SM 18:1;O2/25:1

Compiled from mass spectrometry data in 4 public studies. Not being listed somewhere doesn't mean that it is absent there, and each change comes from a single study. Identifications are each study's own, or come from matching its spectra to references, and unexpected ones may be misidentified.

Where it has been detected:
* blood plasma (Homo sapiens) — 1 study
* temporal cortex (Brodmann area 38) (Homo sapiens) — 1 study
* liver (Mus musculus) — 1 study
* brain (Mus musculus) — 1 study

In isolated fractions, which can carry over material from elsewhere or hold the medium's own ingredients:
* frontal cortex, extracellular vesicles (Homo sapiens) — 1 study